# Saccharomyces cerevisiae UTP20 (U3 small nucleolar RNA-associated protein 20) [P35194]

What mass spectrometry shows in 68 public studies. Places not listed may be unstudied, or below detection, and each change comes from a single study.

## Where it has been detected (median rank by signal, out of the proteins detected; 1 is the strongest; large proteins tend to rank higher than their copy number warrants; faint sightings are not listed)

• cultured cells: #1000 of 3400 (59 studies, middle half 720 to 1600)
• meiotic cells: #1700 of 2600 (1 study)

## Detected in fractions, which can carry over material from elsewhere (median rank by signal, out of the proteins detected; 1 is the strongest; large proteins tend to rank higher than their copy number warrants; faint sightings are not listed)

• cultured cells, chromatin: #98 of 4300 (2 studies, 31 to 160)
• cultured cells, ribosomes: #75 of 1900 (1 study)
• cultured cells, nucleus: #130 of 3400 (1 study)
• cultured cells, 24,000 g pellet: #140 of 3400 (1 study)
• cultured cells, 12,000 g pellet: #170 of 3600 (1 study)
• cultured cells, 78,000 g pellet: #160 of 2800 (1 study)
• cultured cells, crude membranes: #190 of 3500 (1 study)
• cultured cells, 6,000 g pellet: #260 of 4000 (1 study)
• cultured cells, carbonate-washed membranes: #290 of 2900 (1 study)
• cultured cells, 1,000 g pellet: #370 of 3900 (1 study)
• cultured cells, 3,000 g pellet: #450 of 3900 (1 study)
• cultured cells, pellet fraction (high molecular weight complexes): #210 of 830 (1 study)
• cultured cells, insoluble fraction: #470 of 3000 (2 studies, 340 to 590)
• cultured cells, ER membranes, Elo3 immunoisolation: #480 of 2100 (1 study)
• cultured cells, mitochondria: #580 of 3000 (1 study)
• cultured cells, cytosol: #560 of 2600 (1 study)
• cultured cells, ER membranes, Rtn1 immunoisolation: #480 of 1600 (1 study)
• cultured cells, vacuolar membrane: #680 of 2600 (1 study)

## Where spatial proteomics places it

• nucleus: yeast cells

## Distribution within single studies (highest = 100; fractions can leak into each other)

• fractions of cultured cells: crude membranes 100, carbonate-washed membranes 87, ER membranes, Rtn1 immunoisolation 80, whole 51
• fractions of cultured cells: 24,000 g pellet 100, 78,000 g pellet 90, 12,000 g pellet 64, 6,000 g pellet 49, down to cytosol 14

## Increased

• 2 h recovery vs YPE growth, wild type [Saccharomyces cerevisiae cells]: 2.1x (n=3)

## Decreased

• tunicamycin (4 h) vs untreated [wild-type Saccharomyces cerevisiae cells grown in SCD medium]: 1.7x (n=4)
• tunicamycin (4 h) vs untreated, in rpn4 deletion cells [wild-type Saccharomyces cerevisiae cells grown in SCD medium]: 1.7x (n=4)
• 46 °C for 30 min vs 25 °C [soluble fraction of Saccharomyces cerevisiae cultures]: 5.4x (n=3)
• nitrogen limitation (C/N 50) vs carbon limitation [Saccharomyces cerevisiae chemostat cultures at dilution rate 0.2 per hour]: 1.5x (n=2)
• Zeocin vs untreated, in wild-type cells [chromatin fraction of alpha-factor G1-arrested Saccharomyces cerevisiae cells]: 1.9x (n=3)
• 37 °C for 60 min vs 25 °C, wild type [Saccharomyces cerevisiae cells]: 7.2x (n=2)
• 42 °C for 30 min vs 25 °C, Hsf1-depleted Msn2/4-deleted cells [Saccharomyces cerevisiae anchor-away strain cells]: 1.7x (n=3)
• Hsf1 depletion with Msn2/Msn4 deletion vs control strain, at 42 °C for 30 min [Saccharomyces cerevisiae anchor-away strain cells]: 1.5x (n=3)
• desiccated and rehydrated soluble fraction vs total lysate [clarified lysate of Saccharomyces cerevisiae BY4742 cells from log-phase culture]: 1.7x (n=3)
• 2 ug/ml tunicamycin (3 h) vs untreated [whole-cell homogenate of Saccharomyces cerevisiae (strain SSY122) cells grown in SCD medium]: 1.8x (n=3)
• ethanol vs glucose as carbon source, wild type [Saccharomyces cerevisiae cells]: 1.9x (n=4)

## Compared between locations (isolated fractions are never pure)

• pellet vs supernatant fraction, unstressed [high-speed sedimentation fractions of cross-linked lysate of Saccharomyces cerevisiae cells expressing Myc-tagged Tpk3]: 12x higher (n=3)
• Elo3-isolated ER membranes vs whole cell lysate [Saccharomyces cerevisiae cells expressing Elo3 bait grown in SCD complete medium]: 1.5x higher (n=3)

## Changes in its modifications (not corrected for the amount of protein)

• S1827 phosphorylation (P35194): 8 days of starvation vs exponential growth, both untreated [Saccharomyces cerevisiae cells grown in SD medium]: quantified only in day 8 untreated (n=3)
• S1827 phosphorylation (P35194): starvation vs exponential growth [Saccharomyces cerevisiae BY4741 cells]: 1.7x higher (n=2)